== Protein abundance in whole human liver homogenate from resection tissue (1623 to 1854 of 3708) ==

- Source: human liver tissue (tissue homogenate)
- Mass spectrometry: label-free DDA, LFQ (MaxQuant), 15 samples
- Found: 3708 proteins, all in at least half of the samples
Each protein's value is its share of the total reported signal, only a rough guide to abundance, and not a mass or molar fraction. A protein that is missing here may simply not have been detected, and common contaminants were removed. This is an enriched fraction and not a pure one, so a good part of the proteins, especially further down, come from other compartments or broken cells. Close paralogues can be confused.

ELOB: 43 ppm, annotated in: nucleus; MGST3: 43 ppm, annotated in: mitochondrion; SAA4: 43 ppm, annotated in: secreted; TWF1: 43 ppm, annotated in: cytoplasm and cytoskeleton; TBL2: 43 ppm; FMC1/LUC7L2: 43 ppm, annotated in: mitochondrion; SCO1: 43 ppm, annotated in: mitochondrion; SNX3: 43 ppm, annotated in: early endosome and cytoplasmic vesicle; CCAR2: 43 ppm, annotated in: nucleus and cytoplasm; PRMT5: 43 ppm, annotated in: cytoplasm and nucleus; PTGES2: 42 ppm, annotated in: Golgi and cytoplasm; PLD3: 42 ppm, annotated in: endoplasmic reticulum and lysosome.
DPM1: 42 ppm, annotated in: endoplasmic reticulum; PAFAH1B1: 42 ppm, annotated in: cytoplasm and cytoskeleton; HK3: 42 ppm; TPR: 42 ppm, annotated in: nucleus and nuclear pore complex; IGKV1-33/IGKV1D-33/IGKV1-17/…: 42 ppm, annotated in: secreted and cell membrane; MYH11: 42 ppm, annotated in: melanosome; FARSB: 42 ppm, annotated in: cytoplasm; NUTF2: 42 ppm, annotated in: cytoplasm and cytosol; RBM14: 42 ppm, annotated in: nucleus and nucleolus; ADSL: 42 ppm; CTSC: 42 ppm, annotated in: lysosome; GGCT: 42 ppm.
CYRIB: 42 ppm, annotated in: membrane and mitochondrion; CGNL1: 42 ppm, annotated in: cell junction and tight junction; VPS26A: 42 ppm, annotated in: cytoplasm and endosome membrane; FDFT1: 42 ppm, annotated in: endoplasmic reticulum; KRT19: 42 ppm; LARS1: 42 ppm, annotated in: cytoplasm; MCMBP: 42 ppm, seen in 14 of 15, annotated in: nucleus; S100A10: 42 ppm; H2AZ2/H2AZ1: 41 ppm, annotated in: nucleus and chromosome; CD163: 41 ppm, annotated in: secreted and cell membrane; PRKAB2: 41 ppm; XPNPEP1: 41 ppm, annotated in: cytoplasm and cytosol.
AGPS: 41 ppm, annotated in: peroxisome; ACOT2: 41 ppm, annotated in: mitochondrion; ARL8B: 41 ppm, annotated in: late endosome membrane and lysosome; PLIN2: 41 ppm, annotated in: membrane and lipid droplet; SNRPD2: 41 ppm, annotated in: cytoplasm and cytosol; PTER: 41 ppm, annotated in: cytoplasm and cytosol; FARP1: 41 ppm, annotated in: cell membrane and synapse; MTX2: 41 ppm, annotated in: mitochondrion; PPP5C: 41 ppm, annotated in: nucleus and cytoplasm; BCO2: 41 ppm, annotated in: mitochondrion; TMED4: 41 ppm, annotated in: endoplasmic reticulum; SNRPG/SNRPGP15: 41 ppm, annotated in: cytoplasm and cytosol.
GGACT: 41 ppm; TMEM126A: 41 ppm, annotated in: mitochondrion; EIF3H: 41 ppm, annotated in: cytoplasm; RTN1: 41 ppm, seen in 14 of 15, annotated in: endoplasmic reticulum and Golgi; RPA1: 41 ppm, annotated in: nucleus and pml body; EIF5B: 41 ppm, annotated in: cytoplasm; AP2S1: 41 ppm, annotated in: cell membrane and membrane; TOM1: 41 ppm, annotated in: cytoplasm and endosome membrane; CTSA: 41 ppm, annotated in: lysosome; C8G: 41 ppm, annotated in: secreted and target cell membrane; RTRAF: 41 ppm, annotated in: nucleus and cytoplasm; RDH14: 41 ppm.
NDUFA12: 41 ppm, annotated in: mitochondrion; ACP2: 41 ppm, annotated in: lysosome; DERA: 41 ppm, annotated in: cytoplasm and cytoplasmic granule; LGMN: 41 ppm, annotated in: lysosome; PLIN4: 41 ppm, annotated in: cell membrane and cytoplasm; PSMB10: 41 ppm, annotated in: cytoplasm and nucleus; MNDA: 41 ppm, annotated in: nucleus and cytoplasm; NUCB2: 40 ppm, annotated in: Golgi and membrane; EIF3D: 40 ppm, annotated in: cytoplasm; BAG6: 40 ppm, annotated in: cytoplasm and cytosol; ERH: 40 ppm, annotated in: nucleus; KCTD12: 40 ppm, annotated in: presynaptic cell membrane and postsynaptic cell membrane.
CRYM: 40 ppm, annotated in: cytoplasm; JAGN1: 40 ppm, annotated in: endoplasmic reticulum; ADRM1: 40 ppm, annotated in: cytoplasm and nucleus; PPT1: 40 ppm, annotated in: lysosome and secreted; EPX: 40 ppm, annotated in: cytoplasmic granule; COL4A2: 40 ppm, annotated in: secreted and extracellular space; ELOC: 40 ppm, annotated in: nucleus; MACF1: 40 ppm, annotated in: cytoplasm and cytoskeleton; TSTD1: 40 ppm, annotated in: cytoplasm and perinuclear region; PACSIN2: 40 ppm, annotated in: cytoplasm and cytoskeleton; SYNJ2BP: 40 ppm, annotated in: mitochondrion; ATP6V1E1: 40 ppm, annotated in: apical cell membrane and cytoplasmic vesicle.
AS3MT: 40 ppm, annotated in: cytoplasm and cytosol; MPI: 40 ppm, annotated in: cytoplasm; EIF3I: 40 ppm, annotated in: cytoplasm; EIF1AY: 40 ppm, annotated in: cytoplasm; UPF1: 39 ppm, annotated in: cytoplasm and p-body; CPVL: 39 ppm; TMCO1: 39 ppm, annotated in: endoplasmic reticulum and Golgi; DNAJC11: 39 ppm, annotated in: mitochondrion; TMX1: 39 ppm, annotated in: endoplasmic reticulum and mitochondrion; CAVIN2: 39 ppm, annotated in: cytoplasm and cytosol; FBL: 39 ppm, annotated in: nucleus and nucleolus; CNN3: 39 ppm.
NDUFB9: 39 ppm, annotated in: mitochondrion; POFUT1: 39 ppm, annotated in: endoplasmic reticulum; NDUFS4: 39 ppm, annotated in: mitochondrion; UGT1A3: 39 ppm, annotated in: endoplasmic reticulum; NDUFA8: 39 ppm, annotated in: mitochondrion; MYD88: 39 ppm, annotated in: cytoplasm and nucleus; G3BP1: 39 ppm, annotated in: cytoplasm and cytosol; SORBS1: 39 ppm, annotated in: cell junction and adherens junction; G6PD: 39 ppm, annotated in: cytoplasm and cytosol; CSDE1: 39 ppm, annotated in: cytoplasm and stress granule; DUSP23: 39 ppm, annotated in: cytoplasm and cytosol; BCS1L: 39 ppm, annotated in: mitochondrion.
DPP7: 39 ppm, annotated in: lysosome and cytoplasmic vesicle; PDAP1: 39 ppm; EIF3G: 39 ppm, annotated in: cytoplasm and nucleus; TARS2: 38 ppm, annotated in: mitochondrion; ETF1: 38 ppm, annotated in: cytoplasm; MBLAC2: 38 ppm, annotated in: endoplasmic reticulum and cell membrane; NUDT16: 38 ppm, annotated in: nucleus and nucleoplasm; LMF2: 38 ppm, annotated in: endoplasmic reticulum; TMEM256: 38 ppm, annotated in: membrane; SDS: 38 ppm, annotated in: cytoplasm; DGAT1: 38 ppm, annotated in: endoplasmic reticulum; EPB42: 38 ppm, annotated in: cell membrane and cytoplasm.
CACYBP: 38 ppm, annotated in: nucleus and cytoplasm; ITIH3: 38 ppm, seen in 14 of 15, annotated in: secreted; HTATIP2: 38 ppm, annotated in: cytoplasm; SHTN1: 38 ppm, annotated in: perikaryon and cell projection; RPL3L: 38 ppm; HLA-DRB1: 38 ppm, annotated in: cell membrane and endoplasmic reticulum; KRT7: 38 ppm, annotated in: cytoplasm; SBDS: 38 ppm, annotated in: cytoplasm and nucleus; NDUFB8: 38 ppm, annotated in: mitochondrion; MTX1: 38 ppm, annotated in: membrane and mitochondrion; UROD: 37 ppm, annotated in: cytoplasm and cytosol; SLC27A3: 37 ppm, annotated in: mitochondrion.
INF2: 37 ppm, annotated in: cytoplasm and perinuclear region; GSDMD: 37 ppm, annotated in: cytoplasm and cytosol; FLII: 37 ppm, annotated in: nucleus and cytoplasm; HMOX1: 37 ppm, annotated in: endoplasmic reticulum; SNRPA: 37 ppm, annotated in: nucleus; CYP4V2: 37 ppm, annotated in: endoplasmic reticulum; CLPP: 37 ppm, annotated in: mitochondrion; PPM1F: 37 ppm; ADD1: 37 ppm, annotated in: cytoplasm and cytoskeleton; FMO4: 37 ppm, annotated in: microsome membrane and endoplasmic reticulum; GORASP2: 37 ppm, annotated in: Golgi and endoplasmic reticulum; RABGGTA: 37 ppm.
CLPX: 37 ppm, annotated in: mitochondrion; API5: 37 ppm, annotated in: nucleus and cytoplasm; PACSIN3: 37 ppm, annotated in: cytoplasm and cell membrane; EWSR1: 37 ppm, annotated in: nucleus and cytoplasm; SEC14L4: 37 ppm; MYO1F: 36 ppm; MTPN: 36 ppm, annotated in: cytoplasm and nucleus; SLC25A10: 36 ppm, annotated in: mitochondrion; SRP54: 36 ppm, annotated in: nucleus and cytoplasm; COX7A2L: 36 ppm, seen in 13 of 15, annotated in: mitochondrion; TRAM1: 36 ppm, annotated in: endoplasmic reticulum; TIMM8A: 36 ppm, annotated in: mitochondrion.
SNX1: 36 ppm, annotated in: endosome membrane and Golgi; CTSH: 36 ppm, annotated in: lysosome; RPS29: 36 ppm, annotated in: cytoplasm and cytosol; ECPAS: 36 ppm, annotated in: endoplasmic reticulum and endosome; CAPRIN1: 36 ppm, annotated in: cytoplasm and cytoplasmic ribonucleoprotein granule; KIF5B: 35 ppm, annotated in: cytoplasm and cytoskeleton; TM9SF2: 35 ppm, annotated in: endosome membrane and Golgi; HTRA2: 35 ppm, annotated in: mitochondrion and endoplasmic reticulum; DHRS3: 35 ppm, annotated in: membrane; SRI: 35 ppm, annotated in: cytoplasm and sarcoplasmic reticulum membrane; IDE: 35 ppm, annotated in: cytoplasm and cytosol; PDLIM2: 35 ppm, annotated in: cytoplasm and nucleus.
SMC3: 35 ppm, annotated in: nucleus and chromosome; MAN2A1: 35 ppm, annotated in: Golgi; RNASE3: 35 ppm, annotated in: secreted; OGN: 35 ppm, annotated in: secreted and extracellular space; ALG2: 35 ppm, annotated in: endoplasmic reticulum; DNAH11: 35 ppm, seen in 14 of 15, annotated in: cytoplasm and cytoskeleton; SRRT: 35 ppm, annotated in: nucleus and nucleoplasm; CYP7B1: 35 ppm, annotated in: endoplasmic reticulum and microsome membrane; CD36: 35 ppm, annotated in: cell membrane and membrane raft; DNAJB1: 35 ppm, annotated in: cytoplasm and nucleus; AGRN: 35 ppm, annotated in: secreted and extracellular space; TBC1D24: 34 ppm, annotated in: cell membrane and cytoplasm.
MRI1: 34 ppm, annotated in: nucleus and cytoplasm; SAFB: 34 ppm, annotated in: nucleus; UGT2B17: 34 ppm, seen in 11 of 15, annotated in: endoplasmic reticulum; AFM: 34 ppm, annotated in: secreted; RUVBL1: 34 ppm, annotated in: nucleus and nucleoplasm; GLG1: 34 ppm, seen in 14 of 15, annotated in: Golgi and cytoplasm; SRP68: 34 ppm, annotated in: cytoplasm and nucleus; TMBIM6: 34 ppm, annotated in: endoplasmic reticulum; SEL1L: 34 ppm, annotated in: endoplasmic reticulum; GLRX5: 34 ppm, annotated in: mitochondrion; AP3B1: 34 ppm, annotated in: cytoplasmic vesicle and clathrin-coated vesicle membrane; FUBP3: 34 ppm, annotated in: nucleus.
AGPAT3: 34 ppm, annotated in: endoplasmic reticulum and nucleus; GCK: 34 ppm, annotated in: cytoplasm and nucleus; SEC24B: 34 ppm, annotated in: cytoplasmic vesicle and copii-coated vesicle membrane; LYPLA2: 34 ppm, annotated in: cytoplasm; PLS1: 34 ppm, annotated in: cytoplasm and cell projection; EIF3J: 34 ppm, annotated in: cytoplasm; DYNC1I2: 34 ppm, annotated in: cytoplasm and cytoskeleton; OSTF1: 34 ppm, annotated in: cytoplasm; ME1: 34 ppm, annotated in: cytoplasm; EGFR: 34 ppm, annotated in: cell membrane and endoplasmic reticulum; HNRNPDL: 34 ppm, annotated in: nucleus and cytoplasm; LNPK: 33 ppm, annotated in: endoplasmic reticulum.
TOR1AIP2: 33 ppm, annotated in: endoplasmic reticulum and nucleus; COPS4: 33 ppm, annotated in: cytoplasm and nucleus; SLC38A4: 33 ppm, annotated in: cell membrane and cell projection; HACD2: 33 ppm, annotated in: endoplasmic reticulum; DCPS: 33 ppm, annotated in: cytoplasm and nucleus; ANXA3: 33 ppm; ALG5: 33 ppm, annotated in: endoplasmic reticulum; PDF: 33 ppm, annotated in: mitochondrion; LIPA: 33 ppm, annotated in: lysosome; NDUFAF2: 33 ppm, annotated in: mitochondrion; MAGOH/MAGOHB: 33 ppm, annotated in: nucleus and cytoplasm; MPDU1: 33 ppm, annotated in: membrane.
VPS4B: 33 ppm, annotated in: late endosome membrane; PTMA: 33 ppm, annotated in: nucleus; AFDN: 33 ppm, annotated in: cell junction and adherens junction; SPTBN5: 33 ppm, seen in 11 of 15, annotated in: cytoplasm and cytoskeleton; SUGT1: 33 ppm, annotated in: cytoplasm and nucleus; NUDT6: 33 ppm, annotated in: cytoplasm and nucleus; MAN2C1: 33 ppm, annotated in: cytoplasm; CFI: 32 ppm, annotated in: secreted and extracellular space; AZU1: 32 ppm, seen in 14 of 15, annotated in: cytoplasmic granule membrane; GALK2: 32 ppm; PTGFRN: 32 ppm, annotated in: endoplasmic reticulum and Golgi; PRPS2: 32 ppm.
LRBA: 32 ppm, annotated in: cell membrane and endoplasmic reticulum; SRSF3: 32 ppm, seen in 13 of 15, annotated in: nucleus and cytoplasm; RETREG3: 32 ppm, annotated in: endoplasmic reticulum; PEX11B: 32 ppm, annotated in: peroxisome.